== Homo sapiens Apoptotic protease-activating factor 1 (APAF1) (entries 1 to 191 of 382) ==

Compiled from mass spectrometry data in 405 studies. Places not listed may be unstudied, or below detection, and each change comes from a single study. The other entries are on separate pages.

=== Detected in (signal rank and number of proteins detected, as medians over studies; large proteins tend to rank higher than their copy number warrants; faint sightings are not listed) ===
circulating osteoprogenitor cells: no. 450 of 2900 (1 study)
pleura: no. 680 of 5500 (1 study)
neutrophils: no. 630 of 2900 (5 studies, 360 to 1700)
sputum: no. 600 of 2600 (1 study)
blood neutrophils: no. 750 of 3500 (10 studies, middle half 480 to 1200)
iPSC-derived microglia: no. 1100 of 6700 (2 studies, 520 to 1600)
low-density neutrophils: no. 770 of 3200 (1 study)
OCI-AML3 cells: no. 1000 of 5100 (2 studies, 760 to 1300)
ML-2 cells: no. 1200 of 5800 (1 study)
D283 Med cells: no. 1600 of 9600 (1 study)
CD34+ hematopoietic stem/progenitor cells: no. 1400 of 7000 (1 study)
TEX cells: no. 1600 of 6800 (1 study)
peripheral blood mononuclear cells: no. 1600 of 6100 (4 studies, 790 to 3200)
HFFF-TERT fibroblasts (Homo sapiens with human cytomegalovirus): no. 1500 of 5800 (1 study)
SIG-M5 cells: no. 1600 of 5800 (1 study)
MOLM-13 cells: no. 1600 of 5800 (3 studies, 1600 to 3300)
LM2 cells: no. 1800 of 7400 (1 study)
Ishikawa cells: no. 1600 of 5400 (2 studies, 1500 to 1700)
monocytes (Homo sapiens with Zika virus): no. 1200 of 2800 (1 study)
KM12L4a cells: no. 1700 of 5600 (1 study)
TIG-3 cells: no. 1800 of 6700 (1 study)
AML blasts: no. 1700 of 5800 (2 studies, 1100 to 2300)
intermediate monocytes: no. 1500 of 4100 (1 study)
NALM-6 cells: no. 2100 of 8100 (1 study)
ovarian clear cell carcinoma cells: no. 1800 of 6100 (1 study)
lentoid bodies: no. 2200 of 8700 (1 study)
Flp-In 293 cells: no. 2100 of 7700 (1 study)
U1 cells (Homo sapiens with Human immunodeficiency virus 1): no. 1900 of 6400 (1 study)
vertebra bone marrow: no. 1800 of 5400 (1 study)
mesangial cells: no. 2000 of 6800 (1 study)
MRC-5 cells (Homo sapiens with Simian adenovirus Y25 with Severe acute respiratory syndrome coronavirus 2): no. 1900 of 5900 (1 study)
T cells: no. 1800 of 5300 (2 studies, 1300 to 2400)
MEL202 R625G-DEG cells: no. 2300 of 7900 (1 study)
blood platelets: no. 1500 of 3700 (2 studies, 1500 to 1600)
pelvis bone marrow: no. 1900 of 5500 (1 study)
U-937 cells: no. 2100 of 6400 (3 studies, 1800 to 3400)
choroid plexus organoids: no. 2100 of 6300 (1 study)
T-ALL cells: no. 2300 of 7500 (1 study)
mesenchymal stem cells: no. 2200 of 6900 (2 studies, 2000 to 2400)
pelvis: no. 2000 of 5400 (1 study)
OCI-AML2 cells: no. 2100 of 6100 (1 study)
fibroblasts (Homo sapiens with Murine respirovirus): no. 2300 of 7300 (1 study)
NCI-H1568 cells: no. 2300 of 7200 (1 study)
A673 cells: no. 2100 of 5900 (2 studies, 1200 to 3000)
AsPC-1 cells: no. 2200 of 6700 (1 study)
MDA-MB-231 cells: no. 2200 of 6400 (13 studies, middle half 1900 to 3800)
OCI-Ly1 cells: no. 2500 of 7900 (1 study)
gingival crevicular fluid (Homo sapiens with microbial community): no. 1400 of 2500 (1 study)
midbrain organoids: no. 2200 of 6300 (1 study)
KM12C cells: no. 2400 of 6800 (1 study)
THP-1 cells (Homo sapiens with Semliki Forest virus): no. 2000 of 4900 (1 study)
HFFF2 cells (Homo sapiens with Human betaherpesvirus 5): no. 2400 of 6800 (1 study)
EOL-1 cells: no. 2300 of 5900 (1 study)
umbilical vein endothelial cells: no. 2300 of 5900 (3 studies, 2100 to 3400)
iPSC-derived midbrain progenitor cells: no. 2400 of 6700 (1 study)
Kasumi-1 cells: no. 2100 of 5000 (2 studies, 1700 to 2500)
HFFF2 cells: no. 2400 of 6700 (1 study)
prostate tumor orthograft (Homo sapiens with Mus musculus): no. 1600 of 3000 (1 study)
KM12 cells: no. 2000 of 4300 (1 study)
head and neck squamous cell carcinoma tumor: no. 2900 of 9200 (1 study)
kidney tubular epithelial cells: no. 3000 of 9200 (1 study)
PL-21 cells: no. 2400 of 5700 (1 study)
THP-1 cells: no. 2400 of 6100 (10 studies, middle half 1900 to 2900)
placenta barrier model: no. 2600 of 7000 (1 study)
monocytes: no. 1800 of 3000 (3 studies, 1400 to 1800)
MRC-5 cells: no. 2200 of 4700 (2 studies, 2000 to 2400)
HEK293 Flp-In cells: no. 3000 of 8400 (1 study)
THP-1 macrophages (Homo sapiens with Vaccinia virus): no. 2800 of 7200 (1 study)
pancreatic tumor: no. 3000 of 8200 (2 studies, 2400 to 3600)
embryonic stem cells: no. 3200 of 9300 (2 studies, 2300 to 4100)
vertebra: no. 2500 of 5700 (1 study)
MDA-MB-231-LM2 cells: no. 2500 of 5600 (1 study)
soleus muscle: no. 2500 of 5800 (1 study)
NCI-H660 cells: no. 3300 of 9500 (1 study)
RS4;11 cells: no. 2600 of 5800 (1 study)
KM12SM cells: no. 2800 of 6700 (1 study)
HCCLM3 cells: no. 2600 of 5800 (1 study)
bone marrow mesenchymal stem cells: no. 2900 of 7100 (1 study)
lung: no. 3400 of 9800 (2 studies, 2900 to 3900)
AML cells: no. 2600 of 5800 (4 studies, 880 to 3100)
platelets: no. 2100 of 3800 (2 studies, 1800 to 2400)
HaCaT cells (Homo sapiens with Human alphaherpesvirus 1): no. 2600 of 5800 (1 study)
BT-549 cells: no. 3000 of 7200 (2 studies, 2300 to 3700)
giant cell tumor of bone cells: no. 2900 of 7000 (1 study)
HFFF-TERT fibroblasts: no. 2900 of 6900 (2 studies, 2400 to 3400)
fibroblasts: no. 3000 of 7300 (3 studies, 2300 to 5200)
osteosarcoma cells: no. 3000 of 7100 (1 study)
HFFF-TERT fibroblasts (Homo sapiens with Vaccinia virus): no. 3000 of 6900 (2 studies, 2400 to 3600)
MAST109 cells: no. 3400 of 8700 (1 study)
mature monocyte-derived dendritic cells: no. 2200 of 3800 (1 study)
CD4+CCR6+ T cells: no. 2600 of 5000 (1 study)
OCI-AML5 cells: no. 2800 of 5900 (1 study)
T-REx-293 cells: no. 3100 of 7100 (2 studies, 2000 to 4300)
synovial membrane: no. 3100 of 7000 (1 study)
T47D cells: no. 2900 of 6200 (2 studies, 2600 to 3200)
THP-1 macrophages: no. 2800 of 5500 (5 studies, 2600 to 2900)
SK-MEL-28 cells: no. 3900 of 11000 (1 study)
CD8+ CAR-T cells: no. 3000 of 6400 (1 study)
K029A cells: no. 3100 of 6600 (1 study)
iPSC-derived astrocytes (Homo sapiens with JC polyomavirus): no. 3300 of 7600 (1 study)
mature monocyte-derived dendritic cells (Homo sapiens with human herpesvirus 1): no. 2300 of 3800 (1 study)
osteoblasts: no. 3200 of 7100 (1 study)
MDA-MB-468 cells: no. 3500 of 8200 (2 studies, 2900 to 4100)
low-grade serous ovarian carcinoma cell lines: no. 2900 of 5500 (1 study)
induced neurons: no. 3400 of 7600 (3 studies, 3200 to 4000)
NB4 cells: no. 2700 of 4900 (2 studies, 2200 to 3200)
iPSC-derived neural cells: no. 3500 of 8300 (1 study)
HFFF-TERT fibroblasts (Homo sapiens with Human betaherpesvirus 5): no. 3300 of 7000 (2 studies, 2700 to 3900)
SK-BR-3 cells: no. 2900 of 5600 (1 study)
skull: no. 2800 of 5100 (1 study)
SEM cells: no. 3600 of 8100 (1 study)
HPAF-II cells: no. 2800 of 4900 (1 study)
iPSC-derived myoblasts: no. 3000 of 5700 (1 study)
hTERT RPE-1 cells: no. 3500 of 7800 (2 studies, 3100 to 3900)
Huh7 cells: no. 3700 of 8600 (4 studies, 2600 to 5100)
PLB-985 cells: no. 3100 of 5900 (1 study)
MV4-11 cells: no. 3300 of 7000 (4 studies, 2200 to 3800)
sperm: no. 3300 of 6800 (2 studies, 2300 to 4300)
LS1034 cells: no. 3500 of 7900 (1 study)
Capan-2 cells: no. 2800 of 4900 (1 study)
luminal progenitor cells: no. 3100 of 5800 (1 study)
tumor: no. 3200 of 6200 (1 study)
OVCAR-8 cells: no. 3200 of 6300 (2 studies, 2400 to 4000)
SCaBER cells: no. 3000 of 5400 (1 study)
monocyte-derived mature dendritic cells (Homo sapiens with Human alphaherpesvirus 1): no. 2500 of 3900 (1 study)
bone marrow plasma cells: no. 3100 of 5900 (1 study)
leukemic stem/progenitor cells: no. 3600 of 7800 (1 study)
ARPE-19 cells: no. 3700 of 8300 (1 study)
cerebral organoids: no. 3400 of 7200 (4 studies, 3000 to 4800)
ME-1 cells: no. 3100 of 5800 (1 study)
H441 cells: no. 3600 of 7700 (2 studies, 3500 to 3700)
cultured breast cell line: no. 3400 of 6900 (1 study)
SUM159PT cells: no. 3100 of 5600 (5 studies, 2000 to 4000)
mature monocyte-derived dendritic cells (Homo sapiens with human herpesvirus 2): no. 2600 of 3800 (1 study)
monocyte-derived mature dendritic cells: no. 2600 of 3900 (1 study)
A549 cells (Homo sapiens with Simian adenovirus Y25 with Severe acute respiratory syndrome coronavirus 2): no. 3300 of 6400 (1 study)
colon: no. 2800 of 4400 (3 studies, 1600 to 4500)
Mast97 cells: no. 3900 of 8700 (1 study)
peripheral blood leukemia cells: no. 3200 of 5600 (3 studies, 1900 to 3400)
iPSC-derived macrophages: no. 3600 of 7200 (2 studies, 2400 to 4800)
SaOS-2 cells: no. 3500 of 7000 (1 study)
HAP1 cells: no. 3600 of 7100 (9 studies, middle half 2600 to 4200)
MFM223 and MDA-MB-231 cells: no. 3600 of 6900 (1 study)
T24 cells: no. 3800 of 7700 (2 studies)
dermal microvascular endothelial cells: no. 3500 of 6700 (2 studies, 2900 to 4100)
JJN-3 cells: no. 4000 of 8400 (1 study)
glioma stem cells: no. 3600 of 6800 (2 studies, 2200 to 4900)
HPAC cells: no. 3400 of 6100 (1 study)
HEK293 cells: no. 3700 of 7200 (22 studies, middle half 2700 to 4800)
MUTZ-3 cells: no. 2800 of 4200 (1 study)
HCT116 cells: no. 4000 of 8400 (4 studies, 3300 to 4500)
QBI-293 cells: no. 3700 of 7000 (1 study)
HepG2 cells: no. 3900 of 7800 (7 studies, 2500 to 5300)
memory T cells: no. 3300 of 5500 (1 study)
renal proximal tubular epithelial cells: no. 3900 of 7500 (1 study)
cardiac endothelial cells: no. 4100 of 8400 (1 study)
fibroblasts (Homo sapiens with human cytomegalovirus): no. 3600 of 6600 (1 study)
SW480 cells: no. 4000 of 7900 (5 studies, 2900 to 5400)
A549-ACE2 cells (Homo sapiens with Severe acute respiratory syndrome coronavirus 2): no. 3400 of 5700 (1 study)
cortical organoids: no. 3500 of 6100 (1 study)
SKM-1 cells: no. 3500 of 6000 (1 study)
renal proximal tubular epithelial cells (Homo sapiens with BK polyomavirus): no. 3900 of 7500 (1 study)
induced hepatocytes: no. 3500 of 5900 (1 study)
blood outgrowth endothelial cells: no. 4100 of 8300 (1 study)
skull bone marrow: no. 3000 of 4300 (1 study)
NCI-H929 cells: no. 4200 of 8500 (1 study)
HL-60 cells: no. 3500 of 5800 (2 studies, 3000 to 4000)
SW620 cells: no. 3900 of 7300 (2 studies, 3600 to 4200)
iPSC-derived neuronal cells: no. 4000 of 7600 (1 study)
1321N1 cells: no. 4700 of 11000 (1 study)
brain organoids (Homo sapiens with Oropouche virus): no. 3300 of 5200 (1 study)
lung endothelial cells: no. 4200 of 8500 (1 study)
HPNE cells: no. 3200 of 4900 (1 study)
BT-20 cells: no. 4100 of 8100 (1 study)
BT40 cells: no. 3100 of 4600 (1 study)
SD-1 cells: no. 3500 of 5700 (1 study)
KCNR cells: no. 4300 of 8700 (1 study)
intestinal organoid monolayers (Homo sapiens with microbial community): no. 3700 of 6300 (1 study)
A549-hACE2 cells (Homo sapiens with Severe acute respiratory syndrome coronavirus 2): no. 3800 of 6700 (1 study)
AGS cells: no. 3700 of 6400 (2 studies, 2500 to 4900)
PANC-1 cells: no. 4100 of 7800 (3 studies, 3200 to 5600)
A549-hACE2 cells: no. 3800 of 6700 (1 study)
SH-SY5Y cells: no. 4300 of 8600 (8 studies, middle half 3300 to 4700)
cardiac organoids: no. 3800 of 6600 (1 study)
intestinal epithelial cell monolayers: no. 3500 of 5500 (1 study)
HUVEC: no. 4300 of 8500 (3 studies, 4100 to 4500)
brain microvascular endothelial cells: no. 3800 of 6500 (2 studies, 3500 to 4100)
iPSC-derived cardiomyocytes: no. 3800 of 6500 (3 studies, 3800 to 6800)
naive T cells: no. 3500 of 5400 (1 study)
KBM-7 cells: no. 4100 of 7500 (1 study)
PC-3 cells: no. 4300 of 8300 (2 studies, 4200 to 4400)